**Homo sapiens KTN1, Kinectin (entries 1 to 242 of 1212)**

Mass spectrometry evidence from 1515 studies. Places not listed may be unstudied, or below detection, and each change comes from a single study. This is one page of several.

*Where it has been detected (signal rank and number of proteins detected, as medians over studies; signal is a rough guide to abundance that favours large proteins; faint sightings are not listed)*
- embryoid bodies	rank 28 of 7200 (1 study)
- RC-K8 cells	rank 30 of 7800 (1 study)
- ovarian clear cell carcinoma cells	rank 33 of 6100 (1 study)
- astrocytes (Homo sapiens with Human immunodeficiency virus 1 with Severe acute respiratory syndrome coronavirus 2)	rank 32 of 5600 (1 study)
- proximal tubular epithelial cells	rank 35 of 6400 (1 study)
- GSC456 glioblastoma stem cells	rank 37 of 7000 (1 study)
- cervical squamous cell carcinoma cells	rank 37 of 6300 (1 study)
- NALM-6 cells	rank 42 of 8100 (1 study)
- iPSC-derived neural cells	rank 44 of 8300 (1 study)
- NCI-H1568 cells	rank 42 of 7200 (1 study)
- HaCaT cells (Homo sapiens with Human alphaherpesvirus 1)	rank 40 of 5800 (1 study)
- N/TERT-1 keratinocytes	rank 44 of 6900 (1 study)
- pericytes (Homo sapiens with Severe acute respiratory syndrome coronavirus 2)	rank 44 of 6500 (1 study)
- astrocytes (Homo sapiens with Severe acute respiratory syndrome coronavirus 2)	rank 41 of 5600 (1 study)
- iPSC-derived neuronal cells	rank 48 of 7600 (1 study)
- fibroblasts (Homo sapiens with Human betaherpesvirus 5)	rank 48 of 6900 (1 study)
- pericytes (Homo sapiens with Human immunodeficiency virus 1 with Severe acute respiratory syndrome coronavirus 2)	rank 48 of 6500 (1 study)
- TT cells	rank 58 of 8100 (1 study)
- MCF7 and T47D cells	rank 56 of 7400 (1 study)
- LM2 cells	rank 56 of 7400 (1 study)
- iPSC-derived retinal pigment epithelium	rank 57 of 7600 (1 study)
- HK-2 cells (Homo sapiens with Severe acute respiratory syndrome coronavirus 2)	rank 44 of 4300 (1 study)
- HLE-B3 cells	rank 46 of 4600 (1 study)
- A549-hACE2 cells (Homo sapiens with Severe acute respiratory syndrome coronavirus 2)	rank 58 of 6700 (1 study)
- A549-hACE2 cells	rank 58 of 6700 (1 study)
- SNU-C5 cells	rank 64 of 8000 (1 study)
- osteosarcoma cells	rank 61 of 7100 (1 study)
- NCI-H929 cells	rank 68 of 8500 (1 study)
- OCI-Ly1 cells	rank 66 of 7900 (1 study)
- SNU-C5 cells (Homo sapiens with Escherichia coli)	rank 71 of 9100 (1 study)
- 1BR3-hTERT cells	rank 70 of 7400 (1 study)
- mesangial cells	rank 68 of 6800 (1 study)
- MDA-MB-231-LM2 cells	rank 62 of 5600 (1 study)
- pancreatic neuroendocrine neoplasm	rank 70 of 7000 (1 study)
- K029A cells	rank 69 of 6600 (1 study)
- Huh7 cells (Homo sapiens with Severe acute respiratory syndrome coronavirus 2)	rank 66 of 5900 (2 studies, 41 to 92)
- giant cell tumor of bone cells	rank 75 of 7000 (1 study)
- testis	rank 58 of 3900 (2 studies, 25 to 91)
- MRC-5 cells (Homo sapiens with Simian adenovirus Y25 with Severe acute respiratory syndrome coronavirus 2)	rank 73 of 5900 (1 study)
- urothelial tumor cells	rank 59 of 3700 (1 study)
- urothelial tumoroids	rank 60 of 3800 (1 study)
- HFFF-TERT fibroblasts (Homo sapiens with Human betaherpesvirus 5)	rank 84 of 7000 (2 studies, 81 to 87)
- valve interstitial cells	rank 88 of 7600 (1 study)
- D283 Med cells	rank 99 of 9600 (1 study)
- SK-N-SH cells (Homo sapiens with Severe acute respiratory syndrome coronavirus 2)	rank 69 of 4600 (1 study)
- pericytes	rank 83 of 6500 (1 study)
- pleura	rank 77 of 5500 (1 study)
- luminal progenitor cells	rank 80 of 5800 (1 study)
- Huh7 cells (Homo sapiens with SARS coronavirus)	rank 86 of 6500 (1 study)
- kidney tubular epithelial cells	rank 110 of 9200 (1 study)
- KM12L4a cells	rank 84 of 5600 (1 study)
- mammary xenograft tumor (Homo sapiens with Mus musculus)	rank 100 of 8100 (1 study)
- endothelial cells	rank 75 of 4300 (1 study)
- synovial membrane	rank 99 of 7000 (1 study)
- HFFF-TERT fibroblasts (Homo sapiens with Vaccinia virus)	rank 100 of 6900 (2 studies, 76 to 120)
- TEX cells	rank 100 of 6800 (1 study)
- HFFF2 cells (Homo sapiens with Human betaherpesvirus 5)	rank 100 of 6800 (1 study)
- cancer cell lines	rank 100 of 6900 (2 studies, 37 to 170)
- Huh7 cells (Homo sapiens with MERS coronavirus)	rank 100 of 6900 (1 study)
- fibroblasts (Homo sapiens with Murine respirovirus)	rank 110 of 7300 (1 study)
- HFFF2 cells	rank 100 of 6700 (1 study)
- retinal pigment epithelium	rank 110 of 7100 (1 study)
- osteoblasts	rank 110 of 7100 (1 study)
- HFFF-TERT fibroblasts	rank 110 of 6900 (2 studies, 76 to 140)
- BPH1 cells	rank 53 of 1600 (1 study)
- BT-549 cells	rank 100 of 5900 (4 studies, 35 to 1200)
- SU.86.86 cells	rank 120 of 7900 (1 study)
- ERα-CALUX cells	rank 95 of 4700 (1 study)
- tumor	rank 110 of 6200 (1 study)
- renal proximal tubular epithelial cells	rank 120 of 7500 (1 study)
- urothelial cells (Homo sapiens with BK polyomavirus)	rank 120 of 7500 (1 study)
- 293T cells (Homo sapiens with Severe acute respiratory syndrome coronavirus 2)	rank 120 of 7600 (1 study)
- urothelial cells	rank 120 of 7500 (1 study)
- A549 cells (Homo sapiens with Simian adenovirus Y25 with Severe acute respiratory syndrome coronavirus 2)	rank 110 of 6400 (1 study)
- renal proximal tubular epithelial cells (Homo sapiens with BK polyomavirus)	rank 120 of 7500 (1 study)
- MEL202 R625G-DEG cells	rank 130 of 7900 (1 study)
- bladder cancer cell lines	rank 100 of 4900 (1 study)
- TIG-3 cells	rank 120 of 6700 (1 study)
- ABC-1 cells	rank 90 of 3300 (1 study)
- internal thoracic artery endothelial cells	rank 86 of 3000 (1 study)
- A549 cells (Homo sapiens with Human adenovirus C serotype 5)	rank 120 of 5600 (1 study)
- BeWo b30 cells	rank 110 of 4000 (1 study)
- iris	rank 93 of 2800 (1 study)
- HBLAK cells	rank 88 of 2400 (1 study)
- fibroblasts (Homo sapiens with human cytomegalovirus)	rank 150 of 6600 (1 study)
- cultured breast cell line	rank 160 of 6900 (1 study)
- SKOV3-IP1 cells	rank 150 of 6300 (1 study)
- iPSC-derived astrocytes (Homo sapiens with JC polyomavirus)	rank 170 of 7600 (1 study)
- RERF-LC-KJ cells	rank 110 of 3300 (1 study)
- THP-1 macrophages (Homo sapiens with Vaccinia virus)	rank 170 of 7200 (1 study)
- 1321N1 cells	rank 210 of 11000 (1 study)
- A-498 cells	rank 170 of 7400 (1 study)
- KYSE-270 cells	rank 180 of 8300 (1 study)
- CHME3 cells	rank 120 of 3800 (1 study)
- C-28/I2 cells	rank 130 of 3800 (1 study)
- MDA-MB-468 cells	rank 160 of 5600 (5 studies, 110 to 940)
- differentiated neural progenitor cells	rank 160 of 5900 (1 study)
- pancreatic cancer cell lines	rank 130 of 3500 (1 study)
- HCCLM3 cells	rank 170 of 5800 (1 study)
- OKF6/TERT1 cells	rank 140 of 4100 (1 study)
- stem cell-derived cerebral organoids	rank 170 of 5600 (1 study)
- SF188 cells	rank 120 of 2800 (1 study)
- Panc 10.05 cells	rank 170 of 5500 (1 study)
- LS180 cells	rank 240 of 11000 (1 study)
- HFE145 cells	rank 120 of 2400 (1 study)
- Hs 578T cells	rank 180 of 5600 (2 studies, 73 to 280)
- MKN45 cells	rank 120 of 2400 (1 study)
- AC16 cells (Homo sapiens with Severe acute respiratory syndrome coronavirus 2)	rank 160 of 4400 (1 study)
- bone marrow stromal stem cells	rank 150 of 3700 (1 study)
- T2 cells	rank 170 of 4700 (1 study)
- low-grade serous ovarian carcinoma cell lines	rank 190 of 5500 (1 study)
- Caco-2 cells (Homo sapiens with Severe acute respiratory syndrome coronavirus 2)	rank 180 of 5100 (4 studies, 170 to 1000)
- HFFF-TERT fibroblasts (Homo sapiens with human cytomegalovirus)	rank 200 of 5800 (1 study)
- GP2d cells	rank 210 of 6200 (1 study)
- JJN-3 cells	rank 250 of 8400 (1 study)
- nasal mucosa	rank 170 of 4000 (1 study)
- KBM-7 cells	rank 240 of 7500 (1 study)
- OMM2.3 cells	rank 160 of 3300 (1 study)
- MOLT-4 cells	rank 210 of 5600 (2 studies, 180 to 230)
- craniopharyngioma	rank 170 of 3600 (1 study)
- SK-OV-3 cells	rank 170 of 3400 (6 studies, 93 to 1000)
- BxPC-3 cells	rank 170 of 3300 (3 studies, 160 to 310)
- BJ fibroblasts	rank 140 of 2500 (1 study)
- PNT1A cells	rank 210 of 5300 (1 study)
- iPSC-derived cardioids	rank 200 of 4600 (1 study)
- granulosa cells	rank 180 of 4000 (4 studies, 65 to 620)
- glioblastoma stem cells	rank 160 of 2900 (2 studies, 100 to 220)
- kidney tubulointerstitium	rank 250 of 6800 (1 study)
- nasal epithelium ALI culture	rank 200 of 4300 (1 study)
- NUGC-4 cells	rank 150 of 2300 (1 study)
- gastric cancer cell lines	rank 270 of 7500 (1 study)
- SGBS preadipocytes	rank 160 of 2600 (1 study)
- RPTEC/TERT1 cells	rank 200 of 4000 (1 study)
- SNU-423 cells	rank 260 of 6600 (1 study)
- bone marrow mesenchymal stem cells	rank 240 of 5500 (2 studies, 130 to 340)
- dermal lymphatic endothelial cells	rank 220 of 4600 (1 study)
- KG-1a cells	rank 250 of 6000 (1 study)
- COR-L24 cells	rank 300 of 8500 (1 study)
- nasal epithelium ALI culture (Homo sapiens with Severe acute respiratory syndrome coronavirus 2)	rank 220 of 4300 (1 study)
- Hep3B2.1-7 cells	rank 270 of 6600 (1 study)
- LS1034 cells	rank 300 of 7900 (1 study)
- SW1990 cells	rank 280 of 7000 (1 study)
- Ewing sarcoma xenograft tumors (Homo sapiens with Mus musculus)	rank 250 of 5600 (1 study)
- HFF-1 cells (Homo sapiens with Human betaherpesvirus 5)	rank 240 of 5100 (1 study)
- pancreatic islets	rank 230 of 4700 (3 studies, 180 to 1300)
- liver spheroids	rank 260 of 5900 (1 study)
- HUVEC-CS cells	rank 260 of 5900 (1 study)
- RT-112 cells	rank 170 of 2600 (1 study)
- pancreatic tumor	rank 300 of 7600 (3 studies, 180 to 610)
- iPSC-derived cardiac cells	rank 280 of 6800 (1 study)
- pancreatic duct-like organoids	rank 250 of 5200 (2 studies, 190 to 300)
- UPMM2 cells	rank 190 of 3000 (1 study)
- midbrain organoids	rank 230 of 4400 (2 studies, 120 to 350)
- 451Lu cells	rank 220 of 4000 (1 study)
- JSQ-3 cells	rank 200 of 3300 (1 study)
- A549 cells (Homo sapiens with Severe acute respiratory syndrome coronavirus 2)	rank 230 of 4100 (4 studies, 72 to 890)
- HCA2 fibroblasts	rank 160 of 2000 (1 study)
- OECM-1 cells	rank 300 of 6700 (1 study)
- coronary artery smooth muscle cells	rank 220 of 3600 (2 studies)
- AsPC-1 cells	rank 230 of 4000 (3 studies, 170 to 380)
- myoblasts (Homo sapiens with Zika virus)	rank 210 of 3300 (1 study)
- lymphoblastoid cells	rank 230 of 3600 (2 studies, 53 to 400)
- breast cell lines	rank 180 of 2300 (1 study)
- UPMM3 cells	rank 220 of 3200 (1 study)
- WI-38 cells	rank 190 of 2500 (1 study)
- 1411H cells	rank 180 of 2100 (1 study)
- 293T cells	rank 280 of 5400 (2 studies, 120 to 450)
- Ewing sarcoma cells	rank 340 of 7300 (1 study)
- SW1710 cells	rank 200 of 2500 (1 study)
- UPMD2 cells	rank 220 of 3200 (1 study)
- PeTa cells	rank 240 of 3700 (1 study)
- DKFZ-BT66 cells	rank 310 of 5700 (1 study)
- A1847 cells	rank 270 of 4400 (1 study)
- right atrium	rank 290 of 5200 (2 studies, 130 to 460)
- SQ20B cells	rank 230 of 3200 (1 study)
- SUIT-2.028 cells	rank 170 of 1700 (1 study)
- Patu-T cells	rank 220 of 2800 (1 study)
- HSMM-C3 cells	rank 260 of 4100 (1 study)
- synovial fibroblasts	rank 260 of 4100 (2 studies, 240 to 290)
- HPNE cells	rank 290 of 4900 (1 study)
- Tig120 fibroblasts	rank 240 of 3500 (1 study)
- WM239A cells	rank 360 of 7200 (1 study)
- HCC827 cells	rank 280 of 4500 (2 studies, 87 to 480)
- podocytes	rank 220 of 2700 (2 studies, 160 to 270)
- U1 cells (Homo sapiens with Human immunodeficiency virus 1)	rank 350 of 6400 (1 study)
- LNCaP AI cells	rank 360 of 6700 (1 study)
- cultured cancer cells	rank 400 of 8300 (1 study)
- A549 cells	rank 350 of 6200 (32 studies, middle half 140 to 980)
- MDA-MB-231 cells	rank 290 of 4200 (39 studies, middle half 98 to 690)
- A549 cells (Homo sapiens with Influenza A virus)	rank 380 of 7100 (4 studies, 150 to 900)
- GAMG cells	rank 380 of 7000 (2 studies, 340 to 410)
- U2OS cells	rank 310 of 4800 (20 studies, middle half 150 to 580)
- A673 cells	rank 350 of 5900 (2 studies, 100 to 600)
- paraganglioma	rank 270 of 3500 (1 study)
- naive pluripotent stem cells	rank 300 of 4300 (1 study)
- mammary epithelial and breast cancer cell lines	rank 300 of 4300 (1 study)
- metastatic pancreatic ductal adenocarcinoma tumor	rank 390 of 7000 (1 study)
- metastatic tumor	rank 210 of 2100 (1 study)
- RH36 cells	rank 310 of 4300 (1 study)
- HPAF-II cells	rank 250 of 2700 (3 studies, 220 to 270)
- bronchial epithelial cells (Homo sapiens with Severe acute respiratory syndrome-related coronavirus)	rank 350 of 5400 (1 study)
- bronchial epithelial cells (Homo sapiens with Severe acute respiratory syndrome coronavirus 2)	rank 350 of 5400 (1 study)
- placenta barrier model	rank 400 of 7000 (1 study)
- SET-2 cells	rank 370 of 5900 (1 study)
- T24 cells	rank 370 of 5700 (3 studies, 70 to 930)
- skin-derived mast cells	rank 310 of 4100 (1 study)
- HPAC cells	rank 320 of 4300 (2 studies, 130 to 510)
- SUM159PT cells	rank 370 of 5600 (6 studies, 89 to 2600)
- HMC3 cells	rank 440 of 8100 (2 studies, 360 to 530)
- honeycomb cyst airway	rank 300 of 3500 (1 study)
- SK-N-BE(2) cells (Homo sapiens with Human alphaherpesvirus 3)	rank 380 of 5600 (1 study)
- ovarian tumor	rank 430 of 7300 (3 studies, 390 to 1500)
- Mast97 cells	rank 470 of 8700 (1 study)
- CFPAC-1 cells	rank 240 of 2300 (1 study)
- dermal microvascular endothelial cells	rank 420 of 6700 (2 studies, 38 to 800)
- adrenal medulla	rank 250 of 2400 (1 study)
- SCC61 cells	rank 300 of 3300 (1 study)
- H4 cells	rank 370 of 5100 (1 study)
- H4 neuroglioma cells	rank 310 of 3500 (1 study)
- liver sinusoidal endothelial cells	rank 430 of 6800 (1 study)
- Capan-2 cells	rank 320 of 3700 (2 studies, 160 to 480)
- hTERT RPE-1 cells	rank 450 of 7100 (3 studies, 48 to 1700)
- SD-1 cells	rank 410 of 5700 (1 study)
- Ishikawa cells	rank 400 of 5400 (2 studies, 84 to 710)
- U251 cells	rank 400 of 5400 (3 studies, 280 to 1300)
- hepatic stellate cells	rank 430 of 6400 (1 study)
- iPSC-derived myoblasts	rank 410 of 5700 (1 study)
- A549 cells (Homo sapiens with Influenza B virus)	rank 400 of 5300 (1 study)
- HepAD38 cells	rank 370 of 4400 (1 study)
- organotypic epidermis	rank 460 of 6700 (1 study)
- lentoid bodies	rank 530 of 8700 (1 study)
- CD34+ hematopoietic stem/progenitor cells	rank 470 of 7000 (1 study)
- testicular peritubular cells	rank 290 of 2600 (2 studies, 110 to 470)
- mesenchymal stem cells	rank 390 of 4800 (4 studies, 27 to 1900)
- Expi293F cells	rank 330 of 3400 (1 study)
- HEL92.1.7 cells	rank 440 of 5800 (1 study)
- ACH-3P cells	rank 290 of 2600 (1 study)
- stem cell-derived cardiomyocyte aggregates	rank 360 of 4000 (1 study)
- Mono-Mac-6 cells	rank 450 of 6000 (1 study)
- pancreatic stellate cells	rank 380 of 4200 (1 study)
- OCI-AML2 cells	rank 450 of 6100 (1 study)
- CD4+CCR6+ T cells	rank 410 of 5000 (1 study)